## Proteome of a sucrose-cushion ribosome pellet from human HEK 293F cells (rows 1–225 of 2025)

HEK 293F cells were lysed by passage through a fine needle. The lysate was cleared by successive spins up to 20,000 g, and the supernatant was centrifuged through a 1 M sucrose cushion at 300,000 g. This pellets ribosomes and polysomes together with tightly bound factors. Such preparations are used to compare ribosome states off and on the ER membrane.

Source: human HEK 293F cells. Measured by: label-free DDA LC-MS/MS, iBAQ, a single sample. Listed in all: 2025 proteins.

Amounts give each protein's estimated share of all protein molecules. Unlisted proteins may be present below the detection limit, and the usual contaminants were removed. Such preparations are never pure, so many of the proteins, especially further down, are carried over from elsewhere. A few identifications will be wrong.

| rank | gene name | accession | name | abundance (ppm) | known location |
| --- | --- | --- | --- | --- | --- |
| 1 | EEF1A1/EEF1A1P5 | P68104 | Elongation factor 1-alpha 1 | 34000 | cytoplasm and nucleus |
| 2 | RPL22 | P35268 | Large ribosomal subunit protein eL22 | 28000 | cytoplasm |
| 3 | RPS8 | P62241 | Small ribosomal subunit protein eS8 | 23000 | cytoplasm and membrane |
| 4 | RPS9 | P46781 | Small ribosomal subunit protein uS4 | 21000 | cytoplasm and nucleus |
| 5 | RPSA | P08865 | Small ribosomal subunit protein uS2 | 17000 | cell membrane and cytoplasm |
| 6 | RPL18 | Q07020 | Large ribosomal subunit protein eL18 | 17000 | cytoplasm and cytosol |
| 7 | RPL7 | P18124 | Large ribosomal subunit protein uL30 | 16000 | cytoplasm |
| 8 | RPS3 | P23396 | Small ribosomal subunit protein uS3 | 16000 | cytoplasm and nucleus |
| 9 | RPL6 | Q02878 | Large ribosomal subunit protein eL6 | 16000 | cytoplasm and cytosol |
| 10 | RPL7A | P62424 | Large ribosomal subunit protein eL8 | 16000 | cytoplasm |
| 11 | RPS14 | P62263 | Small ribosomal subunit protein uS11 | 15000 | cytoplasm and nucleus |
| 12 | RPL11 | P62913 | Large ribosomal subunit protein uL5 | 15000 | nucleus and nucleolus |
| 13 | RPS4X/RPS4Y2 | P62701 | Small ribosomal subunit protein eS4, X isoform | 14000 | cytoplasm and nucleus |
| 14 | RPS6 | P62753 | Small ribosomal subunit protein eS6 | 14000 | cytoplasm and nucleus |
| 15 | RPS15A | P62244 | Small ribosomal subunit protein uS8 | 14000 | cytoplasm and nucleus |
| 16 | RPLP0/RPLP0P6 | P05388 | Large ribosomal subunit protein uL10 | 14000 | nucleus and cytoplasm |
| 17 | RPL27A | P46776 | Large ribosomal subunit protein uL15 | 14000 | cytoplasm |
| 18 | RPL31 | P62899 | Large ribosomal subunit protein eL31 | 14000 | cytoplasm |
| 19 | RPL24 | P83731 | Large ribosomal subunit protein eL24 | 13000 | cytoplasm |
| 20 | RPS11 | P62280 | Small ribosomal subunit protein uS17 | 13000 | cytoplasm and nucleus |
| 21 | RPS24 | P62847 | Small ribosomal subunit protein eS24 | 13000 | cytoplasm and nucleus |
| 22 | RPL4 | P36578 | Large ribosomal subunit protein uL4 | 12000 | cytoplasm |
| 23 | RPL15 | P61313 | Large ribosomal subunit protein eL15 | 12000 | cytoplasm |
| 24 | RPS27 | P42677 | Small ribosomal subunit protein eS27 | 12000 | cytoplasm and nucleus |
| 25 | RPS28 | P62857 | Small ribosomal subunit protein eS28 | 11000 | cytoplasm and cytosol |
| 26 | RPS18 | P62269 | Small ribosomal subunit protein uS13 | 11000 | cytoplasm |
| 27 | RPS16 | P62249 | Small ribosomal subunit protein uS9 | 11000 | cytoplasm and nucleus |
| 28 | RPL28 | P46779 | Large ribosomal subunit protein eL28 | 11000 | cytoplasm |
| 29 | RPL5 | P46777 | Large ribosomal subunit protein uL18 | 10000 | cytoplasm and nucleus |
| 30 | RPS7 | P62081 | Small ribosomal subunit protein eS7 | 10000 | cytoplasm and cytoskeleton |
| 31 | RPS13 | P62277 | Small ribosomal subunit protein uS15 | 9900 | cytoplasm and nucleus |
| 32 | RACK1 | P63244 | Small ribosomal subunit protein RACK1 | 9900 | cell membrane and cytoplasm |
| 33 | RPL8 | P62917 | Large ribosomal subunit protein uL2 | 9800 | cytoplasm |
| 34 | RPL14 | P50914 | Large ribosomal subunit protein eL14 | 9400 | cytoplasm |
| 35 | RPL13 | P26373 | Large ribosomal subunit protein eL13 | 9200 | cytoplasm |
| 36 | RPS25 | P62851 | Small ribosomal subunit protein eS25 | 9000 | cytoplasm |
| 37 | RPL27 | P61353 | Large ribosomal subunit protein eL27 | 8900 | cytoplasm and cytosol |
| 38 | RPL3 | P39023 | Large ribosomal subunit protein uL3 | 8700 | nucleus and nucleolus |
| 39 | RPL13A | P40429 | Large ribosomal subunit protein uL13 | 8600 | cytoplasm |
| 40 | RPL23 | P62829 | Large ribosomal subunit protein uL14 | 8400 | cytoplasm |
| 41 | RPS2 | P15880 | Small ribosomal subunit protein uS5 | 8300 | cytoplasm and nucleus |
| 42 | RPLP2 | P05387 | Large ribosomal subunit protein P2 | 8200 |  |
| 43 | RPL9 | P32969 | Large ribosomal subunit protein uL6 | 8200 | cytoplasm |
| 44 | RPL23A | P62750 | Large ribosomal subunit protein uL23 | 7800 | cytoplasm and nucleus |
| 45 | RPL26/RPL26L1 | P61254 | Large ribosomal subunit protein uL24 | 7800 | cytoplasm |
| 46 | RPS12 | P25398 | Small ribosomal subunit protein eS12 | 7700 | cytoplasm and nucleus |
| 47 | RPS3A | P61247 | Small ribosomal subunit protein eS1 | 7600 | cytoplasm and nucleus |
| 48 | HSPA1B/HSPA1A | P0DMV9 | Heat shock 70 kDa protein 1B | 7600 | cytoplasm and cytoskeleton |
| 49 | GAPDH | P04406 | Glyceraldehyde-3-phosphate dehydrogenase | 7500 | cytoplasm and cytosol |
| 50 | RPL29 | P47914 | Large ribosomal subunit protein eL29 | 7400 | cytoplasm |
| 51 | RPL35A | P18077 | Large ribosomal subunit protein eL33 | 7300 | cytoplasm |
| 52 | RPL12 | P30050 | Large ribosomal subunit protein uL11 | 7300 | cytoplasm |
| 53 | RPL21 | P46778 | Large ribosomal subunit protein eL21 | 7000 | cytoplasm and cytosol |
| 54 | SERBP1 | Q8NC51 | SERPINE1 mRNA-binding protein 1 | 6900 | cytoplasm and nucleus |
| 55 | RPS19 | P39019 | Small ribosomal subunit protein eS19 | 6500 | cytoplasm and nucleus |
| 56 | RPL10A | P62906 | Large ribosomal subunit protein uL1 | 6400 | cytoplasm |
| 57 | YBX3 | P16989 | Y-box-binding protein 3 | 6300 | cytoplasm and nucleus |
| 58 | FKBP3 | Q00688 | Peptidyl-prolyl cis-trans isomerase FKBP3 | 6300 | nucleus |
| 59 | PA2G4 | Q9UQ80 | Proliferation-associated protein 2G4 | 6200 | cytoplasm and nucleus |
| 60 | RPS21 | P63220 | Small ribosomal subunit protein eS21 | 5800 | cytoplasm and cytosol |
| 61 | RPL10 | F8W7C6 | Ribosomal protein L10 | 5400 |  |
| 62 | RPL19 | P84098 | Large ribosomal subunit protein eL19 | 5400 | cytoplasm |
| 63 | PRDX1 | Q06830 | Peroxiredoxin-1 | 5200 | cytoplasm and melanosome |
| 64 | COX20 | Q5RI15 | Cytochrome c oxidase assembly protein COX20, mitochondrial | 5000 | mitochondrion |
| 65 | HNRNPD | Q14103 | Heterogeneous nuclear ribonucleoprotein D0 | 4400 | nucleus and cytoplasm |
| 66 | IGF2BP1 | Q9NZI8 | Insulin-like growth factor 2 mRNA-binding protein 1 | 4200 | nucleus and cytoplasm |
| 67 | PPIA | P62937 | Peptidyl-prolyl cis-trans isomerase A | 4100 | cytoplasm and secreted |
| 68 | HNRNPA2B1 | P22626 | Heterogeneous nuclear ribonucleoproteins A2/B1 | 4100 | nucleus and nucleoplasm |
| 69 | FAU | P62861 | Ubiquitin-like FUBI-ribosomal protein eS30 fusion protein | 3700 | cytoplasm and nucleus |
| 70 | RPL30 | P62888 | Large ribosomal subunit protein eL30 | 3500 | cytoplasm |
| 71 | PABPC1 | P11940 | Polyadenylate-binding protein 1 | 3400 | cytoplasm and stress granule |
| 72 | RPS20 | P60866 | Small ribosomal subunit protein uS10 | 3400 | cytoplasm |
| 73 | EIF4A1 | P60842 | Eukaryotic initiation factor 4A-I | 3300 | cytoplasm and perinuclear region |
| 74 | RPL34 | P49207 | Large ribosomal subunit protein eL34 | 3200 | cytoplasm and cytosol |
| 75 | EEF1G | P26641 | Elongation factor 1-gamma | 3200 |  |
| 76 | ACTG1 | P63261 | Actin, cytoplasmic 2 | 3100 | cytoplasm and cytoskeleton |
| 77 | HNRNPA1/HNRNPA1L2 | P09651 | Heterogeneous nuclear ribonucleoprotein A1 | 3100 | nucleus and cytoplasm |
| 78 | RPS5 | P46782 | Small ribosomal subunit protein uS7 | 2900 | cytoplasm and nucleus |
| 79 | EEF2 | P13639 | Elongation factor 2 | 2900 | cytoplasm and nucleus |
| 80 | YBX1 | P67809 | Y-box-binding protein 1 | 2800 | cytoplasm and nucleus |
| 81 | NACA | Q13765 | Nascent polypeptide-associated complex subunit alpha | 2800 | cytoplasm and nucleus |
| 82 | ILF3 | Q12906 | Interleukin enhancer-binding factor 3 | 2500 | nucleus and nucleolus |
| 83 | FUS | P35637 | RNA-binding protein FUS | 2500 | nucleus |
| 84 | SFPQ | P23246 | Splicing factor, proline- and glutamine-rich | 2300 | nucleus and cytoplasm |
| 85 | RTCB | Q9Y3I0 | RNA-splicing ligase RtcB homolog | 2300 | nucleus and cytoplasm |
| 86 | SYNCRIP | O60506 | Heterogeneous nuclear ribonucleoprotein Q | 2200 | cytoplasm and microsome |
| 87 | NONO | Q15233 | Non-POU domain-containing octamer-binding protein | 2100 | nucleus and nucleolus |
| 88 | DDX5 | P17844 | Probable ATP-dependent RNA helicase DDX5 | 2100 | nucleus and nucleolus |
| 89 | RPS23 | P62266 | Small ribosomal subunit protein uS12 | 2100 | cytoplasm and cytosol |
| 90 | UBC | P0CG48 | Polyubiquitin-C | 2100 | cytoplasm and nucleus |
| 91 | ILF2 | Q12905 | Interleukin enhancer-binding factor 2 | 2000 | nucleus and nucleolus |
| 92 | FARSB | Q9NSD9 | Phenylalanine--tRNA ligase beta subunit | 2000 | cytoplasm |
| 93 | PTBP1 | P26599 | Polypyrimidine tract-binding protein 1 | 2000 | nucleus |
| 94 | HNRNPAB | Q99729 | Heterogeneous nuclear ribonucleoprotein A/B | 1900 | nucleus and cytoplasm |
| 95 | RPL18A | Q02543 | Large ribosomal subunit protein eL20 | 1900 | cytoplasm |
| 96 | ENO1 | P06733 | Alpha-enolase | 1900 | cytoplasm and cell membrane |
| 97 | HNRNPC | G3V4C1 | Heterogeneous nuclear ribonucleoprotein C | 1900 |  |
| 98 | HNRNPU | Q00839 | Heterogeneous nuclear ribonucleoprotein U | 1800 | nucleus and chromosome |
| 99 | EDF1 | O60869 | Endothelial differentiation-related factor 1 | 1700 | cytoplasm and nucleus |
| 100 | DDX3X | O00571 | ATP-dependent RNA helicase DDX3X | 1700 | cell membrane and nucleus |
| 101 | RPL36AL/RPL36A | Q969Q0 | Ribosomal protein eL42-like | 1700 | cytoplasm |
| 102 | XRCC6 | P12956 | X-ray repair cross-complementing protein 6 | 1700 | nucleus and chromosome |
| 103 | EIF3C/EIF3CL | Q99613 | Eukaryotic translation initiation factor 3 subunit C | 1700 | cytoplasm |
| 104 | RPS15 | P62841 | Small ribosomal subunit protein uS19 | 1600 | cytoplasm |
| 105 | FARSA | Q9Y285 | Phenylalanine--tRNA ligase alpha subunit | 1600 | cytoplasm |
| 106 | RPL17 | P18621 | Large ribosomal subunit protein uL22 | 1600 | cytoplasm |
| 107 | MTHFD1 | P11586 | C-1-tetrahydrofolate synthase, cytoplasmic | 1600 | cytoplasm |
| 108 | HNRNPM | P52272 | Heterogeneous nuclear ribonucleoprotein M | 1500 | nucleus and nucleolus |
| 109 | DHX9 | Q08211 | ATP-dependent RNA helicase A | 1500 | nucleus and nucleoplasm |
| 110 | H1-2 | P16403 | Histone H1.2 | 1500 | nucleus and chromosome |
| 111 | RPL35 | P42766 | Large ribosomal subunit protein uL29 | 1400 | cytoplasm |
| 112 | SND1 | Q7KZF4 | Staphylococcal nuclease domain-containing protein 1 | 1400 | cytoplasm and nucleus |
| 113 | PCBP2 | Q15366 | Poly(rC)-binding protein 2 | 1400 | nucleus and cytoplasm |
| 114 | CIRBP | Q14011 | Cold-inducible RNA-binding protein | 1400 | nucleus and nucleoplasm |
| 115 | PABPC4 | Q13310 | Polyadenylate-binding protein 4 | 1400 | cytoplasm |
| 116 | TPT1 | P13693 | Translationally-controlled tumor protein | 1300 | cytoplasm |
| 117 | PIN4 | Q9Y237 | Peptidyl-prolyl cis-trans isomerase NIMA-interacting 4 | 1300 | nucleus and nucleolus |
| 118 | RPS26/RPS26P11 | P62854 | Small ribosomal subunit protein eS26 | 1300 | cytoplasm and cytosol |
| 119 | XRCC5 | P13010 | X-ray repair cross-complementing protein 5 | 1200 | nucleus and nucleolus |
| 120 | SRSF3 | P84103 | Serine/arginine-rich splicing factor 3 | 1200 | nucleus and cytoplasm |
| 121 | RPL32 | P62910 | Large ribosomal subunit protein eL32 | 1200 | cytoplasm |
| 122 | HSP90AA1 | P07900 | Heat shock protein HSP 90-alpha | 1200 | nucleus and cytoplasm |
| 123 | ABCE1 | P61221 | ATP-binding cassette sub-family E member 1 | 1100 | cytoplasm and mitochondrion |
| 124 | DDX1 | Q92499 | ATP-dependent RNA helicase DDX1 | 1100 | nucleus and cytoplasm |
| 125 | LDHB | P07195 | L-lactate dehydrogenase B chain | 1100 | cytoplasm and mitochondrion |
| 126 | EIF5A | P63241 | Eukaryotic translation initiation factor 5A-1 | 1100 | cytoplasm and nucleus |
| 127 | YTHDF2 | Q9Y5A9 | YTH domain-containing family protein 2 | 1100 | cytoplasm and cytosol |
| 128 | ABCF2 | Q9UG63 | ATP-binding cassette sub-family F member 2 | 1100 |  |
| 129 | EEF1D | P29692 | Elongation factor 1-delta | 1100 | nucleus |
| 130 | G3BP1 | Q13283 | Ras GTPase-activating protein-binding protein 1 | 1100 | cytoplasm and cytosol |
| 131 | IGF2BP3 | O00425 | Insulin-like growth factor 2 mRNA-binding protein 3 | 1100 | nucleus and cytoplasm |
| 132 | EWSR1 | Q01844 | RNA-binding protein EWS | 1100 | nucleus and cytoplasm |
| 133 | RPL36 | Q9Y3U8 | Large ribosomal subunit protein eL36 | 1100 | cytoplasm and cytosol |
| 134 | CAPRIN1 | Q14444 | Caprin-1 | 1000 | cytoplasm and cytoplasmic ribonucleoprotein granule |
| 135 | EIF3F | O00303 | Eukaryotic translation initiation factor 3 subunit F | 1000 | cytoplasm |
| 136 | TUBA1B/TUBA4A | P68363 | Tubulin alpha-1B chain | 1000 | cytoplasm and cytoskeleton |
| 137 | EIF3B | P55884 | Eukaryotic translation initiation factor 3 subunit B | 1000 | cytoplasm and stress granule |
| 138 | RTF2 | Q9BY42 | Replication termination factor 2 | 970 | chromosome |
| 139 | EIF2AK2 | P19525 | Interferon-induced, double-stranded RNA-activated protein kinase | 970 | cytoplasm and nucleus |
| 140 | SUMO2/SUMO4/SUMO3 | P61956 | Small ubiquitin-related modifier 2 | 960 | nucleus and pml body |
| 141 | STAU1 | O95793 | Double-stranded RNA-binding protein Staufen homolog 1 | 950 | cytoplasm and rough endoplasmic reticulum |
| 142 | RPL38 | P63173 | Large ribosomal subunit protein eL38 | 930 | cytoplasm |
| 143 | FXR1 | P51114 | RNA-binding protein FXR1 | 910 | cytoplasm and cytoplasmic ribonucleoprotein granule |
| 144 | DRG1 | Q9Y295 | Developmentally-regulated GTP-binding protein 1 | 910 | nucleus and cytoplasm |
| 145 | UBAP2L | Q14157 | Ubiquitin-associated protein 2-like | 880 | nucleus and chromosome |
| 146 | HSP90B1 | P14625 | Endoplasmin | 870 | endoplasmic reticulum and sarcoplasmic reticulum lumen |
| 147 | GYG1 | P46976 | Glycogenin-1 | 860 | cytoplasm and nucleus |
| 148 | ELAVL1 | Q15717 | ELAV-like protein 1 | 850 | cytoplasm and nucleus |
| 149 | HSPA6 | P17066 | Heat shock 70 kDa protein 6 | 830 |  |
| 150 | EIF3D | O15371 | Eukaryotic translation initiation factor 3 subunit D | 830 | cytoplasm |
| 151 | HNRNPK | P61978 | Heterogeneous nuclear ribonucleoprotein K | 820 | cytoplasm and nucleus |
| 152 | DDX17 | Q92841 | Probable ATP-dependent RNA helicase DDX17 | 820 | nucleus and nucleolus |
| 153 | TXN | P10599 | Thioredoxin | 800 | nucleus and cytoplasm |
| 154 | EIF3L | Q9Y262 | Eukaryotic translation initiation factor 3 subunit L | 790 | cytoplasm |
| 155 | EEF1B2 | P24534 | Elongation factor 1-beta | 790 |  |
| 156 | MAP4 | P27816 | Microtubule-associated protein 4 | 790 | cytoplasm and cytoskeleton |
| 157 | IGF2BP2 | Q9Y6M1 | Insulin-like growth factor 2 mRNA-binding protein 2 | 780 | nucleus and cytoplasm |
| 158 | PPIB | P23284 | Peptidyl-prolyl cis-trans isomerase B | 780 | virion and endoplasmic reticulum |
| 159 | NMT1 | P30419 | Glycylpeptide N-tetradecanoyltransferase 1 | 770 | cytoplasm and cytosol |
| 160 | EIF4A3 | P38919 | Eukaryotic initiation factor 4A-III | 760 | nucleus and cytoplasm |
| 161 | PARP1 | P09874 | Poly [ADP-ribose] polymerase 1 | 750 | chromosome and nucleus |
| 162 | EIF3A | Q14152 | Eukaryotic translation initiation factor 3 subunit A | 740 | cytoplasm |
| 163 | EIF3G | O75821 | Eukaryotic translation initiation factor 3 subunit G | 730 | cytoplasm and nucleus |
| 164 | TUBB4B | P68371 | Tubulin beta-4B chain | 730 | cytoplasm and cytoskeleton |
| 165 | H2BC26/H2BC21/H2BC3/… | Q8N257 | Histone H2B type 3-B | 730 | nucleus and chromosome |
| 166 | EIF3H | O15372 | Eukaryotic translation initiation factor 3 subunit H | 710 | cytoplasm |
| 167 | DDX39B | Q13838 | Spliceosome RNA helicase DDX39B | 710 | nucleus and cytoplasm |
| 168 | RAN | P62826 | GTP-binding nuclear protein Ran | 710 | nucleus and cytoplasm |
| 169 | PKM | P14618 | Pyruvate kinase PKM | 710 | cytoplasm and nucleus |
| 170 | MSI2 | Q96DH6 | RNA-binding protein Musashi homolog 2 | 700 | cytoplasm |
| 171 | GCN1 | Q92616 | Stalled ribosome sensor GCN1 | 690 | cytoplasm |
| 172 | SBDS | Q9Y3A5 | Ribosome maturation protein SBDS | 680 | cytoplasm and nucleus |
| 173 | HNRNPDL | O14979 | Heterogeneous nuclear ribonucleoprotein D-like | 660 | nucleus and cytoplasm |
| 174 | HDLBP | Q00341 | Vigilin | 660 | cytoplasm and nucleus |
| 175 | RBM3 | P98179 | RNA-binding protein 3 | 650 | nucleus and cytoplasm |
| 176 | EIF4G1 | Q04637 | Eukaryotic translation initiation factor 4 gamma 1 | 650 | cytoplasm and nucleus |
| 177 | NTPCR | Q9BSD7 | Cancer-related nucleoside-triphosphatase | 650 |  |
| 178 | EIF4E | P06730 | Eukaryotic translation initiation factor 4E | 640 | cytoplasm and p-body |
| 179 | HSPA5 | P11021 | Endoplasmic reticulum chaperone BiP | 640 | endoplasmic reticulum and melanosome |
| 180 | ALDOA | P04075 | Fructose-bisphosphate aldolase A | 630 | cytoplasm and myofibril |
| 181 | PTMA | P06454 | Prothymosin alpha | 620 | nucleus |
| 182 | EIF3K | Q9UBQ5 | Eukaryotic translation initiation factor 3 subunit K | 610 | nucleus and cytoplasm |
| 183 | NPM1 | P06748 | Nucleophosmin | 600 | nucleus and nucleolus |
| 184 | ADI1 | Q9BV57 | Acireductone dioxygenase | 600 | cytoplasm and nucleus |
| 185 | PFN1 | P07737 | Profilin-1 | 600 | cytoplasm and cytoskeleton |
| 186 | HSPA8 | P11142 | Heat shock cognate 71 kDa protein | 600 | cytoplasm and melanosome |
| 187 | SRP14 | P37108 | Signal recognition particle 14 kDa protein | 600 | cytoplasm |
| 188 | PRDX2 | P32119 | Peroxiredoxin-2 | 580 | cytoplasm |
| 189 | EIF2A | Q9BY44 | Eukaryotic translation initiation factor 2A | 580 |  |
| 190 | EIF3I | Q13347 | Eukaryotic translation initiation factor 3 subunit I | 580 | cytoplasm |
| 191 | HNRNPH1 | P31943 | Heterogeneous nuclear ribonucleoprotein H | 570 | nucleus and nucleoplasm |
| 192 | H2AZ2/H2AZ1 | Q71UI9 | Histone H2A.V | 570 | nucleus and chromosome |
| 193 | RPS10 | A0A1W2PQS6 |  | 570 |  |
| 194 | APEX1 | P27695 | DNA repair nuclease/redox regulator APEX1 | 560 | nucleus and nucleolus |
| 195 | TKT | P29401 | Transketolase | 550 |  |
| 196 | ACYP1 | P07311 | Acylphosphatase-1 | 540 |  |
| 197 | TPI1 | P60174 | Triosephosphate isomerase | 530 | cytoplasm |
| 198 | EIF2S2 | P20042 | Eukaryotic translation initiation factor 2 subunit 2 | 530 | cytoplasm and cytosol |
| 199 | SLAIN1 | Q8ND83 | SLAIN motif-containing protein 1 | 530 | cytoplasm and cytoskeleton |
| 200 | SNU13 | P55769 | NHP2-like protein 1 | 530 | nucleus and nucleolus |
| 201 | HNRNPA3 | P51991 | Heterogeneous nuclear ribonucleoprotein A3 | 520 | nucleus |
| 202 | RECQL | P46063 | ATP-dependent DNA helicase Q1 | 520 | nucleus |
| 203 | UCHL1 | P09936 | Ubiquitin carboxyl-terminal hydrolase isozyme L1 | 500 | cytoplasm and endoplasmic reticulum |
| 204 | LDHA | P00338 | L-lactate dehydrogenase A chain | 480 | cytoplasm |
| 205 | RBMX | P38159 | RNA-binding motif protein, X chromosome | 480 | nucleus |
| 206 | FTH1 | P02794 | Ferritin heavy chain | 480 | cytoplasm and lysosome |
| 207 | H3-3A/H3C1/H3-5/… | P84243 | Histone H3.3 | 480 | nucleus and chromosome |
| 208 | U2AF2 | P26368 | Splicing factor U2AF 65 kDa subunit | 470 | nucleus |
| 209 | CACYBP | Q9HB71 | Calcyclin-binding protein | 470 | nucleus and cytoplasm |
| 210 | SRPK1 | Q96SB4 | SRSF protein kinase 1 | 470 | cytoplasm and nucleus |
| 211 | ATXN2L | Q8WWM7 | Ataxin-2-like protein | 470 | membrane and cytoplasm |
| 212 | ZC3H15 | Q8WU90 | Zinc finger CCCH domain-containing protein 15 | 460 | cytoplasm and nucleus |
| 213 | NUFIP2 | Q7Z417 | FMR1-interacting protein NUFIP2 | 460 | nucleus and cytoplasm |
| 214 | HSP90AB1 | P08238 | Heat shock protein HSP 90-beta | 450 | cytoplasm and melanosome |
| 215 | DDX6 | P26196 | Probable ATP-dependent RNA helicase DDX6 | 450 | cytoplasm and p-body |
| 216 | EEF1A2 | Q05639 | Elongation factor 1-alpha 2 | 440 | endoplasmic reticulum |
| 217 | CALR | P27797 | Calreticulin | 440 | endoplasmic reticulum and cytoplasm |
| 218 | SNRPD3 | P62318 | Small nuclear ribonucleoprotein Sm D3 | 440 | cytoplasm and cytosol |
| 219 | ETF1 | P62495 | Eukaryotic peptide chain release factor subunit 1 | 440 | cytoplasm |
| 220 | HNRNPL | P14866 | Heterogeneous nuclear ribonucleoprotein L | 440 | nucleus and nucleoplasm |
| 221 | GNL3 | Q9BVP2 | Guanine nucleotide-binding protein-like 3 | 440 | nucleus and nucleolus |
| 222 | PURA | Q00577 | Transcriptional activator protein Pur-alpha | 430 | nucleus |
| 223 | SUB1 | P53999 | Activated RNA polymerase II transcriptional coactivator p15 | 430 | nucleus |
| 224 | RLIG1 | Q8N999 | RNA ligase 1 | 420 |  |
| 225 | CKB | P12277 | Creatine kinase B-type | 420 | cytoplasm and cytosol |

Proteins of both the small and large ribosomal subunits, including RACK1 and the stalk proteins RPLP0 and RPLP2, fill almost the entire top of the list. The elongation factor EEF1A1 ranks first, in line with eEF1a being a frequent ribosome-bound factor during elongation. Some abundant cytosolic proteins such as HSPA1 and GAPDH still co-pellet.